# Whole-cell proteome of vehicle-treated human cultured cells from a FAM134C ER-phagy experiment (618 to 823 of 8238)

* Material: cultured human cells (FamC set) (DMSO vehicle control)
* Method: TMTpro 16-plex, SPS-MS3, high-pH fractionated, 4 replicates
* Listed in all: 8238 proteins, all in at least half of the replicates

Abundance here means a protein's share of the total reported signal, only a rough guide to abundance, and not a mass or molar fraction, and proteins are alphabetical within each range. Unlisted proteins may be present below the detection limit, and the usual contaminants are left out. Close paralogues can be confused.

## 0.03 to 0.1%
* ABCD3 (ATP-binding cassette sub-family D member 3)
* ABCE1 (ATP-binding cassette sub-family E member 1)
* ACAT1 (Acetyl-CoA acetyltransferase, mitochondrial)
* ADNP (Activity-dependent neuroprotector homeobox protein)
* AK2 (Adenylate kinase 2, mitochondrial)
* ALDH7A1 (Alpha-aminoadipic semialdehyde dehydrogenase)
* AP3B1 (AP-3 complex subunit beta-1)
* AP3D1 (AP-3 complex subunit delta-1)
* API5 (Apoptosis inhibitor 5)
* AQR (RNA helicase aquarius)
* ATP5F1C (ATP synthase F(1) complex subunit gamma, mitochondrial)
* BOD1L1 (Biorientation of chromosomes in cell division protein 1-like 1)
* BOP1 (Ribosome biogenesis protein BOP1)
* CARS1 (Cysteine--tRNA ligase, cytoplasmic)
* CEP170 (Centrosomal protein of 170 kDa)
* CHD8 (Chromodomain-helicase-DNA-binding protein 8)
* CHERP (Calcium homeostasis endoplasmic reticulum protein)
* CLIC4 (Chloride intracellular channel protein 4)
* CLPX (ATP-dependent clpX-like chaperone, mitochondrial)
* CTCF (Transcriptional repressor CTCF)
* CTNNBL1 (Beta-catenin-like protein 1)
* CTNND1 (Catenin delta-1)
* CUL3 (Cullin-3)
* DDX19A (ATP-dependent RNA helicase DDX19A)
* DDX47 (Probable ATP-dependent RNA helicase DDX47)
* DLD (Dihydrolipoyl dehydrogenase, mitochondrial)
* DNAJB1 (DnaJ homolog subfamily B member 1)
* DNM2 (Dynamin-2)
* DNMBP (Dynamin-binding protein)
* EEF1B2 (Elongation factor 1-beta)
* EHBP1L1 (EH domain-binding protein 1-like protein 1)
* EHD1 (EH domain-containing protein 1)
* EIF2A (Eukaryotic translation initiation factor 2A)
* EIF3F (Eukaryotic translation initiation factor 3 subunit F)
* EIF5A (Eukaryotic translation initiation factor 5A-1)
* EP400 (E1A-binding protein p400)
* ERP29 (Endoplasmic reticulum resident protein 29)
* ETFA (Electron transfer flavoprotein subunit alpha, mitochondrial)
* FANCD2 (Fanconi anemia group D2 protein)
* FARSB (Phenylalanine--tRNA ligase beta subunit)
* FBL (rRNA 2'-O-methyltransferase fibrillarin)
* FXR1 (RNA-binding protein FXR1)
* GIGYF2 (GRB10-interacting GYF protein 2)
* GPD2 (Glycerol-3-phosphate dehydrogenase, mitochondrial)
* HERC2 (E3 ubiquitin-protein ligase HERC2)
* HK2 (Hexokinase-2)
* HMOX2 (Heme oxygenase 2)
* HNRNPDL (Heterogeneous nuclear ribonucleoprotein D-like)
* HNRNPUL1 (Heterogeneous nuclear ribonucleoprotein U-like protein 1)
* IDE (Insulin-degrading enzyme)
* IK (Protein Red)
* IL18 (Interleukin-18)
* ILK (Scaffold protein ILK)
* IPO4 (Importin-4)
* KIF20A (Kinesin-like protein KIF20A)
* KLC2 (Kinesin light chain 2)
* KNL1 (Outer kinetochore KNL1 complex subunit KNL1)
* LMO7 (LIM domain only protein 7)
* LRRC59 (Leucine-rich repeat-containing protein 59)
* LUC7L3 (Luc7-like protein 3)
* MAGED2 (Melanoma-associated antigen D2)
* MAP1A (Microtubule-associated protein 1A)
* MDC1 (Mediator of DNA damage checkpoint protein 1)
* MGA (MAX gene-associated protein)
* MIA3 (Transport and Golgi organization protein 1 homolog)
* MOV10 (Helicase MOV-10)
* MPRIP (Myosin phosphatase Rho-interacting protein)
* MRTO4 (mRNA turnover protein 4 homolog)
* MTA2 (Metastasis-associated protein MTA2)
* MTOR (Serine/threonine-protein kinase mTOR)
* MYL12B (Myosin regulatory light chain 12B)
* MYO6 (Unconventional myosin-VI)
* NCOR2 (Nuclear receptor corepressor 2)
* NDUFS1 (NADH-ubiquinone oxidoreductase 75 kDa subunit, mitochondrial)
* NF2 (Merlin)
* NLN (Neurolysin, mitochondrial)
* NME2 (Nucleoside diphosphate kinase B)
* NRDC (Nardilysin)
* NUP153 (Nuclear pore complex protein Nup153)
* NUP155 (Nuclear pore complex protein Nup155)
* OAT (Ornithine aminotransferase, mitochondrial)
* PABPC4 (Polyadenylate-binding protein 4)
* PBRM1 (Protein polybromo-1)
* PES1 (Pescadillo homolog)
* PFAS (Phosphoribosylformylglycinamidine synthase)
* PFKP (ATP-dependent 6-phosphofructokinase, platelet type)
* PGAM1 (Phosphoglycerate mutase 1)
* PIK3C2A (Phosphatidylinositol 4-phosphate 3-kinase C2 domain-containing subunit alpha)
* PLCB3 (1-phosphatidylinositol 4,5-bisphosphate phosphodiesterase beta-3)
* PLIN3 (Perilipin-3)
* PLS3 (Plastin-3)
* PLXNA1 (Plexin-A1)
* PLXNB2 (Plexin-B2)
* POGZ (Pogo transposable element with ZNF domain)
* PPIF (Peptidyl-prolyl cis-trans isomerase F, mitochondrial)
* PPP1R12A (Protein phosphatase 1 regulatory subunit 12A)
* PRDX5 (Peroxiredoxin-5, mitochondrial)
* PRP4K (Serine/threonine-protein kinase PRP4 homolog)
* PRRC2A (Protein PRRC2A)
* PSIP1 (PC4 and SFRS1-interacting protein)
* PSMA5 (Proteasome subunit alpha type-5)
* PSMD13 (26S proteasome non-ATPase regulatory subunit 13)
* PSME4 (Proteasome activator complex subunit 4)
* RACGAP1 (Rac GTPase-activating protein 1)
* RNF20 (E3 ubiquitin-protein ligase BRE1A)
* RNMT (mRNA cap guanine-N(7) methyltransferase)
* RPL10A (Large ribosomal subunit protein uL1)
* RPL17 (Large ribosomal subunit protein uL22)
* RPL19 (Large ribosomal subunit protein eL19)
* RPL21 (Large ribosomal subunit protein eL21)
* RPL23 (Large ribosomal subunit protein uL14)
* RPL7 (Large ribosomal subunit protein uL30)
* RPN2 (Dolichyl-diphosphooligosaccharide--protein glycosyltransferase subunit 2)
* RPS12 (Small ribosomal subunit protein eS12)
* RPS15 (Small ribosomal subunit protein uS19)
* RPS15A (Small ribosomal subunit protein uS8)
* RPS19 (Small ribosomal subunit protein eS19)
* RPS6 (Small ribosomal subunit protein eS6)
* SEC16A (Protein transport protein Sec16A)
* SEC23IP (SEC23-interacting protein)
* SEC24C (Protein transport protein Sec24C)
* SEC31A (Protein transport protein Sec31A)
* SIPA1L1 (Signal-induced proliferation-associated 1-like protein 1)
* SLC25A6 (ADP/ATP translocase 3)
* SMARCA1 (SWI/SNF-related matrix-associated actin-dependent regulator of chromatin subfamily A member 1)
* SMARCC2 (SWI/SNF complex subunit SMARCC2)
* SMTN (Smoothelin)
* SPAG5 (Sperm-associated antigen 5)
* STAT1 (Signal transducer and activator of transcription 1-alpha/beta)
* STAU1 (Double-stranded RNA-binding protein Staufen homolog 1)
* STRAP (Serine-threonine kinase receptor-associated protein)
* SUCLG2 (Succinate--CoA ligase [GDP-forming] subunit beta, mitochondrial)
* TCERG1 (Transcription elongation regulator 1)
* TMEM214 (Transmembrane protein 214)
* TPM1 (Tropomyosin alpha-1 chain)
* TPT1 (Translationally-controlled tumor protein)
* TRMT10C (tRNA methyltransferase 10 homolog C)
* TRMT5 (tRNA (guanine(37)-N(1))-methyltransferase)
* TXNDC5 (Thioredoxin domain-containing protein 5)
* UAP1 (UDP-N-acetylhexosamine pyrophosphorylase)
* UBA2 (SUMO-activating enzyme subunit 2)
* UBAP2L (Ubiquitin-associated protein 2-like)
* UBTF (Nucleolar transcription factor 1)
* UHRF1 (E3 ubiquitin-protein ligase UHRF1)
* USP10 (Ubiquitin carboxyl-terminal hydrolase 10)
* USP36 (Ubiquitin carboxyl-terminal hydrolase 36)
* VAPA (Vesicle-associated membrane protein-associated protein A)
* VBP1 (Prefoldin subunit 3)
* VWA8 (von Willebrand factor A domain-containing protein 8)
* WAPL (Wings apart-like protein homolog)
* WBP11 (WW domain-binding protein 11)
* WDR43 (WD repeat-containing protein 43)
* XAB2 (Pre-mRNA-splicing factor SYF1)

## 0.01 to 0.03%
* ALCAM (CD166 antigen)
* ATAD3A (ATPase family AAA domain-containing protein 3A)
* ATXN2L (Ataxin-2-like protein)
* BICD2 (Protein bicaudal D homolog 2)
* BZW2 (eIF5-mimic protein 1)
* CDK1 (Cyclin-dependent kinase 1)
* CELF1 (CUGBP Elav-like family member 1)
* CENPE (Centromere-associated protein E)
* COLGALT1 (Procollagen galactosyltransferase 1)
* CTPS1 (CTP synthase 1)
* CUL2 (Cullin-2)
* DKC1 (H/ACA ribonucleoprotein complex subunit DKC1)
* DNAJA1 (DnaJ homolog subfamily A member 1)
* EPHA2 (Ephrin type-A receptor 2)
* H2AX (Histone H2AX)
* HTATSF1 (17S U2 SnRNP complex component HTATSF1)
* IDH1 (Isocitrate dehydrogenase [NADP] cytoplasmic)
* KMT2A (Histone-lysine N-methyltransferase 2A)
* MYH14 (Myosin-14)
* MYO9B (Unconventional myosin-IXb)
* NIPBL (Nipped-B-like protein)
* NUCB2 (Nucleobindin-2)
* NUP107 (Nuclear pore complex protein Nup107)
* NUP188 (Nucleoporin NUP188)
* PAK2 (Serine/threonine-protein kinase PAK 2)
* PDPR (Pyruvate dehydrogenase phosphatase regulatory subunit, mitochondrial)
* PFKM (ATP-dependent 6-phosphofructokinase, muscle type)
* PGM1 (Phosphoglucomutase-1)
* PKN2 (Serine/threonine-protein kinase N2)
* PRKCSH (Glucosidase 2 subunit beta)
* PSMC4 (26S proteasome regulatory subunit 6B)
* PTPN11 (Tyrosine-protein phosphatase non-receptor type 11)
* PTPRF (Receptor-type tyrosine-protein phosphatase F)
* RBM10 (RNA-binding protein 10)
* RBM17 (Splicing factor 45)
* RPL23A (Large ribosomal subunit protein uL23)
* RPLP2 (Large ribosomal subunit protein P2)
* RPS6KA1 (Ribosomal protein S6 kinase alpha-1)
* SCFD1 (Sec1 family domain-containing protein 1)
* SNRPD2 (Small nuclear ribonucleoprotein Sm D2)
* STAG1 (Cohesin subunit SA-1)
* STMN1 (Stathmin)
* STOML2 (Stomatin-like protein 2, mitochondrial)
* TLN2 (Talin-2)
* TRIM25 (E3 ubiquitin/ISG15 ligase TRIM25)
* TUBB (Tubulin beta chain)
* U2AF2 (Splicing factor U2AF 65 kDa subunit)
* UGP2 (UTP--glucose-1-phosphate uridylyltransferase)
* USP39 (Ubiquitin carboxyl-terminal hydrolase 39)
* WDR1 (WD repeat-containing protein 1)
* WDR75 (WD repeat-containing protein 75)
* ZC3H11A (Zinc finger CCCH domain-containing protein 11A)
* ZW10 (Centromere/kinetochore protein zw10 homolog)